# GPI – Glucose-6-phosphate isomerase, Gallus gallus

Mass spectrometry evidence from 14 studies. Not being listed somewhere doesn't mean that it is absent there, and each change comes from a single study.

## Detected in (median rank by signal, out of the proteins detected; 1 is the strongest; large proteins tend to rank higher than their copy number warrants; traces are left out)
- embryonic fibroblasts [no. 50 of 2300 (1 study)]
- DT40 cells [no. 100 of 5100 (2 studies, 41 to 160)]
- breast muscle [no. 49 of 840 (2 studies, 27 to 71)]
- chondrogenic micromass culture [no. 230 of 5900 (1 study)]
- bursa of Fabricius (Gallus gallus with Reticuloendotheliosis virus) [no. 250 of 5600 (1 study)]
- midbrain [no. 290 of 5800 (1 study)]
- liver [no. 250 of 3300 (2 studies, 220 to 290)]
- blood plasma [no. 100 of 410 (2 studies, 100 to 110)]
- skeletal muscle [no. 200 of 1000 (1 study)]
- brain [no. 570 of 6300 (1 study)]

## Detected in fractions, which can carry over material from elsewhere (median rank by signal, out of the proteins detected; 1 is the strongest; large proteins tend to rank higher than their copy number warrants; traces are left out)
- pectoralis major muscle, sarcoplasmic reticulum [no. 11 of 1700 (1 study)]
- DT40 cells, chromatin [no. 890 of 5700 (1 study)]

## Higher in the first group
- day 15 vs day 1 of chondrogenic culture, in chondrogenic micromass cultures from chicken embryonic limb bud chondroprogenitor cells: 3.5x (n=3)
- day 6 vs day 1 of chondrogenic culture, in chondrogenic micromass cultures from chicken embryonic limb bud chondroprogenitor cells: 1.9x (n=3)

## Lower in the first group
- severe necrotic enteritis vs control, in blood plasma of broiler chickens: 1.5x (n=9)